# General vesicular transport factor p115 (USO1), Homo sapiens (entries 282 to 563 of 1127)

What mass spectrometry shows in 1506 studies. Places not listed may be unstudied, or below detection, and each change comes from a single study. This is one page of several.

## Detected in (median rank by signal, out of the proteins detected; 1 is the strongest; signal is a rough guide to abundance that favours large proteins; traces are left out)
SW48 cells | #580 of 3400 (1 study)
prostate tumor xenograft | #390 of 1500 (1 study)
colorectal cancer organoids | #680 of 4600 (4 studies, 310 to 1300)
KM12C cells | #830 of 6800 (1 study)
aortic endothelial cells | #790 of 6100 (2 studies, 640 to 940)
SD-1 cells | #760 of 5700 (1 study)
HPNE cells | #710 of 4900 (1 study)
neutrophils | #550 of 2900 (5 studies, 480 to 870)
kidney endothelial cells | #940 of 8500 (1 study)
Caco-2 cells | #710 of 4900 (6 studies, 560 to 1400)
COR-L24 cells | #940 of 8500 (1 study)
aortic smooth muscle cells | #740 of 5300 (1 study)
NT2 cells | #800 of 6100 (2 studies, 790 to 810)
HCT-15 cells | #790 of 5900 (2 studies, 670 to 900)
MDA-MB-231 cells | #660 of 4200 (39 studies, middle half 530 to 1000)
monocyte-derived mature dendritic cells (Homo sapiens with Human alphaherpesvirus 2) | #640 of 3900 (1 study)
2-cell embryo | #810 of 6100 (1 study)
medulloblastoma | #910 of 7700 (2 studies, 850 to 960)
skin mast cells | #560 of 2900 (1 study)
OE19 cells | #590 of 3200 (1 study)
colon mucosa | #640 of 3700 (4 studies, 360 to 810)
UMRC-2 cells | #510 of 2400 (1 study)
pluripotent stem cells | #780 of 5600 (1 study)
lung endothelial cells | #970 of 8500 (1 study)
ML-2 cells | #800 of 5800 (1 study)
intestinal epithelial cell monolayers | #780 of 5500 (1 study)
SeAx cells | #620 of 3500 (1 study)
HFF-1 cells | #720 of 4700 (4 studies, 390 to 810)
GP2d cells | #830 of 6200 (1 study)
monocyte-derived mature dendritic cells (Homo sapiens with Human alphaherpesvirus 1) | #660 of 3900 (1 study)
A549-ACE2 cells (Homo sapiens with Severe acute respiratory syndrome coronavirus 2) | #790 of 5700 (3 studies, 270 to 1300)
A549-ACE2 cells | #790 of 5700 (3 studies, 290 to 1400)
HCA2 fibroblasts | #470 of 2000 (1 study)
HFFF-TERT fibroblasts (Homo sapiens with human cytomegalovirus) | #800 of 5800 (1 study)
HepG2 cells | #820 of 6000 (20 studies, middle half 610 to 1100)
MM6 cells | #820 of 5900 (1 study)
NCI-H660 cells | #1000 of 9500 (1 study)
germinal vesicle oocytes | #820 of 6000 (1 study)
trophectoderm stem cells | #580 of 3000 (1 study)
breast tumor | #640 of 3700 (8 studies, middle half 560 to 930)
C-28/I2 cells | #660 of 3800 (1 study)
A549 cells (Homo sapiens with Influenza A virus) | #900 of 7100 (4 studies, 790 to 1500)
glomerulus | #460 of 1800 (4 studies, 360 to 1100)
A549 cells (Homo sapiens with Human adenovirus C serotype 5) | #800 of 5600 (1 study)
KM12SM cells | #880 of 6700 (1 study)
Huh1 cells | #820 of 5900 (2 studies, 390 to 1200)
induced neurons | #820 of 5900 (5 studies, 660 to 1100)
fibroblasts (Homo sapiens with Human betaherpesvirus 5) | #890 of 6900 (1 study)
293T cells (Homo sapiens with Severe acute respiratory syndrome coronavirus 2) | #940 of 7600 (1 study)
trophectoderm-like cells | #1000 of 8600 (1 study)
A2780 cells | #840 of 6100 (4 studies, 570 to 1300)
SH-SY5Y cells | #910 of 7100 (16 studies, middle half 700 to 1100)
OVSAHO cells | #760 of 5000 (1 study)
cardiac fibroblasts | #610 of 3200 (2 studies, 420 to 810)
brain endothelial cells | #1000 of 8500 (1 study)
SNU-423 cells | #880 of 6600 (1 study)
KYSE-270 cells | #990 of 8300 (1 study)
Calu-3 cells | #940 of 7400 (2 studies, 810 to 1100)
OECM-1 cells | #890 of 6700 (1 study)
HMC3 cells | #980 of 8100 (2 studies, 920 to 1000)
monocyte-derived mature dendritic cells | #680 of 3900 (1 study)
HT-29 cells | #950 of 7500 (5 studies, 350 to 1500)
differentiated neurons | #620 of 3200 (1 study)
endothelial colony forming cells | #1000 of 8300 (1 study)
K562 cells | #840 of 5900 (24 studies, middle half 530 to 960)
medulloblastoma tumor | #1000 of 8300 (1 study)
mature monocyte-derived dendritic cells (Homo sapiens with human herpesvirus 2) | #690 of 3800 (1 study)
endothelial cells | #570 of 2700 (2 studies, 500 to 640)
SK-MEL-2 cells | #900 of 6600 (1 study)
renal proximal tubular epithelial cells | #970 of 7500 (1 study)
SKM-1 cells | #860 of 6000 (1 study)
U2OS cells | #780 of 4800 (20 studies, middle half 610 to 1200)
NCI-H1975 cells | #620 of 3000 (1 study)
brain microvascular endothelial cells | #790 of 4900 (5 studies, 710 to 980)
KURAMOCHI cells | #800 of 5100 (1 study)
mature monocyte-derived dendritic cells (Homo sapiens with human herpesvirus 1) | #690 of 3800 (1 study)
CD4+CCR6+ T cells | #800 of 5000 (1 study)
cartilage | #280 of 620 (1 study)
HFF-1 cells (Homo sapiens with Monkeypox virus) | #620 of 3000 (1 study)
glioblastoma cells | #800 of 5000 (6 studies, 340 to 1500)
A549 cells | #890 of 6200 (31 studies, middle half 610 to 1200)
Ramos cells | #760 of 4500 (5 studies, 490 to 1200)
Hep3B2.1-7 cells | #920 of 6600 (1 study)
OVCAR-8 cells | #880 of 6000 (3 studies, 360 to 910)
BJ fibroblasts | #570 of 2500 (1 study)
monocyte-derived macrophages | #670 of 3400 (11 studies, middle half 450 to 930)
MM.1S cells | #860 of 5600 (8 studies, middle half 800 to 930)
acute myeloid leukemia cells | #750 of 4300 (1 study)
renal proximal tubular epithelial cells (Homo sapiens with BK polyomavirus) | #990 of 7500 (1 study)
SaOS-2 cells | #840 of 5400 (2 studies, 550 to 1100)
HaCaT cells (Homo sapiens with Human alphaherpesvirus 1) | #870 of 5800 (1 study)
brainstem organoids | #630 of 3000 (1 study)
MD55A3 cells | #1000 of 7700 (1 study)
HEK293T cells | #820 of 5100 (48 studies, middle half 630 to 1100)
SK-OV-3 cells | #760 of 4400 (4 studies, 630 to 1100)
liver | #790 of 4700 (21 studies, middle half 600 to 920)
Capan-2 cells | #700 of 3700 (2 studies, 670 to 730)
prostate cancer cells | #1100 of 8400 (2 studies, 1000 to 1100)
left atrium | #840 of 5300 (1 study)
VCaP cells | #920 of 6300 (2 studies, 460 to 1400)
SW1463 cells | #1100 of 8600 (1 study)
Ishikawa cells | #850 of 5400 (2 studies, 440 to 1300)
chorionic villi | #320 of 770 (1 study)
hTERT-BJ-5ta fibroblasts | #560 of 2300 (1 study)
small airway | #600 of 2600 (1 study)
PC-3 cells | #890 of 5800 (10 studies, middle half 560 to 1400)
OPM-2 cells | #1100 of 8100 (1 study)
Purkinje cells | #680 of 3400 (1 study)
endometrial stromal cells | #420 of 1300 (1 study)
SW480 cells | #960 of 6700 (8 studies, middle half 660 to 1500)
Huh7 cells | #990 of 7000 (12 studies, middle half 490 to 1100)
iPSC-derived cardiomyocyte differentiation culture | #780 of 4400 (1 study)
SiHa cells (Homo sapiens with Human papillomavirus type 16) | #740 of 3900 (1 study)
THP-1 cells | #790 of 4400 (19 studies, middle half 630 to 1100)
N/TERT keratinocytes | #820 of 4700 (1 study)
293T cells | #870 of 5400 (2 studies, 790 to 950)
PLB-985 cells | #920 of 5900 (1 study)
jejunal mucosa | #960 of 6400 (1 study)
RD cells | #1100 of 7700 (2 studies, 900 to 1200)
RPE1 cells | #740 of 3800 (4 studies, 620 to 1100)
H4 neuroglioma cells | #710 of 3500 (1 study)
Hs 766T cells | #630 of 2700 (1 study)
OCI-AML5 cells | #930 of 5900 (1 study)
lung microvascular endothelial cells | #820 of 4600 (1 study)
H1299 cells | #1000 of 7300 (3 studies, 920 to 1400)
prostate | #830 of 4700 (2 studies, 460 to 1200)
HAP1 cells | #1000 of 7000 (12 studies, middle half 730 to 1200)
activated CD4+ T cells | #710 of 3400 (1 study)
hepatocytes | #720 of 3500 (7 studies, 270 to 1200)
RMG-1 cells | #610 of 2500 (1 study)
DU145 cells | #960 of 6200 (2 studies, 850 to 1100)
colon | #800 of 4300 (8 studies, middle half 640 to 1000)
Kasumi-1 cells | #820 of 4500 (3 studies, 350 to 1100)
kidney cortex | #840 of 4600 (2 studies, 830 to 840)
upper respiratory tract swabs (Homo sapiens with Severe acute respiratory syndrome coronavirus 2) | #430 of 1200 (1 study)
A1847 cells | #810 of 4400 (1 study)
C1R cells | #580 of 2200 (1 study)
22Rv1 cells | #870 of 5000 (8 studies, middle half 720 to 1500)
astrocytes | #780 of 4000 (3 studies, 540 to 1000)
pancreatic stellate cells | #650 of 2800 (2 studies, 590 to 700)
HBEC3-KT cells | #840 of 4600 (1 study)
OCI-AML3 cells | #810 of 4300 (3 studies, 650 to 1400)
KM12 cells | #910 of 5500 (2 studies, 720 to 1100)
LP-1 cells | #1100 of 8100 (1 study)
entorhinal cortex | #860 of 4800 (1 study)
Merkel cell carcinoma xenograft tumor (Homo sapiens with Mus musculus) | #1300 of 11000 (1 study)
H1944 cells | #640 of 2700 (1 study)
MFM223 and MDA-MB-231 cells | #1000 of 6900 (1 study)
HEL92.1.7 cells | #950 of 5800 (1 study)
DKFZ-BT40 cells | #940 of 5600 (1 study)
skin organoid epidermis | #1000 of 7100 (1 study)
EBC-1 cells | #880 of 5000 (2 studies, 440 to 1300)
limbal epithelial stem cells | #800 of 4100 (1 study)
CD4+ T cells | #900 of 5200 (4 studies, 670 to 1600)
T24 cells | #830 of 4400 (4 studies, 590 to 1400)
meningioma | #590 of 2100 (1 study)
QH cells | #750 of 3500 (1 study)
LS174T cells | #880 of 4700 (2 studies, 620 to 1100)
iPSC-derived cardiomyocytes | #870 of 4600 (8 studies, middle half 650 to 1000)
iPSC-derived cardiac cells | #1100 of 6800 (1 study)
MV4-11 cells | #1000 of 6300 (6 studies, 820 to 1500)
trophoblast stem cells | #920 of 5200 (2 studies, 400 to 1500)
blood platelets | #650 of 2600 (4 studies, 460 to 970)
SKOV3-IP1 cells | #1000 of 6300 (1 study)
HPAC cells | #840 of 4300 (2 studies, 770 to 900)
KGN cells | #820 of 4100 (3 studies, 510 to 1000)
dermal fibroblasts | #940 of 5300 (10 studies, middle half 720 to 980)
ovarian carcinoma | #860 of 4400 (1 study)
tumor pericytes | #960 of 5600 (1 study)
pancreatic tumor stroma | #570 of 1900 (1 study)
A375 cells | #980 of 5800 (15 studies, middle half 800 to 1300)
temporal cortex | #900 of 4800 (2 studies, 900 to 910)
MEG-01 cells | #1100 of 7300 (2 studies, 870 to 1400)
primary hepatocytes | #910 of 4900 (3 studies, 820 to 1100)
placental villi (Homo sapiens with Zika virus) | #740 of 3200 (1 study)
memory T cells | #970 of 5500 (1 study)
SU-DIPGXIII cells | #670 of 2600 (1 study)
NLF cells | #780 of 3600 (1 study)
placental villi | #740 of 3200 (1 study)
soleus muscle | #890 of 4700 (2 studies, 550 to 1200)
NBL-S cells | #820 of 3900 (1 study)
HL-60 cells | #880 of 4600 (6 studies, 560 to 2000)
AC16 cells | #1100 of 6500 (2 studies, 940 to 1200)
MCF10A cells | #880 of 4500 (10 studies, middle half 740 to 1100)
CFPAC-1 cells | #630 of 2300 (1 study)
HT-1080 cells | #930 of 5000 (5 studies, 560 to 1600)
BT-20 cells | #1000 of 6000 (2 studies, 540 to 1500)
MOLM-13 cells | #920 of 4800 (4 studies, 660 to 2300)
blood | #770 of 3400 (1 study)
BT40 cells | #900 of 4600 (1 study)
A549 cells (Homo sapiens with Influenza B virus) | #970 of 5300 (1 study)
liver metastasis | #1100 of 7000 (1 study)
SUIT-2 cells | #660 of 2500 (1 study)
bladder cancer cell lines | #930 of 4900 (1 study)
myotubes | #670 of 2500 (3 studies, 350 to 1500)
ileal surface epithelium | #430 of 1100 (1 study)
U937 cells | #980 of 5400 (6 studies, 740 to 1500)
LM3 cells | #980 of 5300 (1 study)
retina | #860 of 4100 (2 studies, 430 to 1300)
menstrual blood-derived mesenchymal stem cells | #480 of 1300 (1 study)
lung | #740 of 3100 (9 studies, middle half 620 to 910)
KG-1a cells | #1000 of 6000 (1 study)
ascending colon | #640 of 2300 (1 study)
testicular peritubular cells | #680 of 2600 (2 studies, 370 to 990)
SIG-M5 cells | #1000 of 5800 (1 study)
neural stem cell spheroids | #700 of 2600 (1 study)
pancreatic cancer cells | #1100 of 6300 (3 studies, 700 to 2100)
low-grade serous ovarian cancer cells | #790 of 3400 (1 study)
stem cell-derived islets | #930 of 4700 (1 study)
AML blasts | #1000 of 5800 (2 studies, 970 to 1100)
substantia nigra | #970 of 5000 (2 studies, 950 to 990)
iPSC-derived neurons | #1100 of 6800 (6 studies, 680 to 1500)
Jurkat cells | #1000 of 5600 (17 studies, middle half 850 to 1200)
hippocampus | #890 of 4100 (4 studies, 89 to 1000)
parietal cortex | #840 of 3700 (1 study)
thyroid gland | #870 of 4000 (3 studies, 610 to 940)
WPMY-1 cells | #770 of 3100 (1 study)
MIA PaCa-2 cells | #1000 of 5200 (11 studies, middle half 820 to 1200)
glioblastoma stem cells | #760 of 2900 (2 studies, 600 to 910)
SK-N-SH cells (Homo sapiens with Japanese encephalitis virus) | #790 of 3200 (1 study)
induced regulatory T cells | #830 of 3500 (1 study)
neural stem cells | #1300 of 8400 (2 studies, 1200 to 1400)
keratinocytes | #910 of 4100 (6 studies, 520 to 1200)
HCC827 cells | #950 of 4500 (2 studies, 470 to 1400)
epidermis | #640 of 2100 (4 studies, 590 to 1500)
perirhinal cortex | #1000 of 4900 (1 study)
AsPC-1 cells | #900 of 4000 (3 studies, 640 to 1000)
jejunal enteroids | #1200 of 6700 (1 study)
bone marrow leukemic blasts | #660 of 2200 (1 study)
T cells | #890 of 3900 (6 studies, 590 to 1400)
platelets | #800 of 3100 (7 studies, 560 to 1800)
colorectal tumor | #910 of 4000 (5 studies, 750 to 1200)
peripheral blood leukemia cells | #1100 of 5600 (3 studies, 910 to 1100)
hippocampal graft (Homo sapiens with Mus musculus) | #1300 of 7600 (1 study)
oral squamous cell carcinoma | #970 of 4600 (1 study)
WaGa cells (Homo sapiens with Merkel cell polyomavirus) | #930 of 4200 (1 study)
chronic lymphocytic leukemia cells | #890 of 3800 (3 studies, 600 to 920)
OVCAR-3 cells | #1200 of 7300 (3 studies, 860 to 1300)
LNCaP-abl cells | #630 of 1900 (1 study)
transplanted colon organoids | #1000 of 4700 (1 study)
left ventricle | #1000 of 5000 (5 studies, 940 to 1900)
sonicate fluid | #760 of 2700 (1 study)
HPAF-II cells | #760 of 2700 (3 studies, 680 to 960)
SW1710 cells | #730 of 2500 (1 study)
cerebral cortex | #1100 of 5500 (5 studies, 880 to 1500)
A549 cells (Homo sapiens with Severe acute respiratory syndrome coronavirus 2) | #940 of 4100 (4 studies, 620 to 1400)
OV81.2 cells | #1200 of 7200 (1 study)
SK-N-BE(2) cells | #1200 of 6600 (2 studies, 860 to 1500)
HUVEC-CS cells | #1100 of 5900 (1 study)
telencephalic organoids | #1100 of 5900 (1 study)
epithelium overlying fibroblastic foci | #740 of 2500 (1 study)
HaCaT cells | #1100 of 5800 (5 studies, 850 to 1300)
NCI-H1650 cells | #860 of 3300 (1 study)
3D bone model | #860 of 3300 (1 study)
head and neck squamous cell carcinoma tumor | #1400 of 9200 (1 study)
infrarenal aorta | #720 of 2300 (1 study)
leukemic stem/progenitor cells | #1300 of 7800 (1 study)
A431/CCKBR cells | #890 of 3500 (1 study)
iPSC-derived macrophages | #1000 of 4500 (4 studies, 440 to 1600)
LPS141 cells | #1200 of 6600 (1 study)
skin dermal-epidermal junction | #450 of 920 (1 study)
SW620 cells | #1100 of 5000 (6 studies, 570 to 1700)
AGS cells | #1100 of 5300 (3 studies, 920 to 1200)
LX-2 cells | #1300 of 7300 (2 studies, 1200 to 1400)
Panc-1 cells | #1200 of 5900 (7 studies, 610 to 1600)
iris | #790 of 2800 (1 study)
EA.hy926 cells | #1300 of 7900 (2 studies, 990 to 1700)
brown adipocytes | #830 of 3100 (1 study)
T47D cells | #990 of 4300 (8 studies, middle half 640 to 1100)
SK-N-SH cells (Homo sapiens with West Nile virus) | #860 of 3200 (1 study)
H292 cells | #620 of 1700 (1 study)
EGI-1 cells | #1200 of 5800 (1 study)
hCMEC/D3 cells | #1100 of 5500 (2 studies, 1000 to 1300)
proximal tubular epithelial cells | #1200 of 6400 (1 study)
esophagus | #800 of 2800 (6 studies, 470 to 1300)
neuroepithelial stem cells | #870 of 3200 (1 study)
RPMI-8226 cells | #1100 of 4900 (3 studies, 470 to 1300)
HPDE cells | #770 of 2500 (1 study)
CD34+ bone marrow cells | #980 of 4100 (1 study)
QBI-293 cells | #1300 of 7000 (1 study)
OE33 cells | #1000 of 4600 (2 studies, 980 to 1100)
NIH:OVCAR-3 cells | #1100 of 4900 (1 study)